Title: Mus musculus Igkv17-121 – Immunoglobulin kappa variable 17-127

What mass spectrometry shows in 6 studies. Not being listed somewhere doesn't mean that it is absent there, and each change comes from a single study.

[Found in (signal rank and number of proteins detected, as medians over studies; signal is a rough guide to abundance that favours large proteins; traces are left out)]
intestine | no. 840 of 7800 (2 studies, 250 to 1400)
cerebrospinal fluid | no. 700 of 1900 (2 studies, 260 to 1200)
stomach | no. 2400 of 8000 (2 studies, 1400 to 3400)

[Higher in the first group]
CDAHFD vs regular chow [liver of mice]: 1.8x (n=6)
bleomycin-induced fibrosis at day 28 vs healthy day 0 [lung tissue of mice]: 9.4x (n=4)

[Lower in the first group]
4 weeks vs 1 week of age [kidney of C57BL/6J mice]: 4.5x (n=10)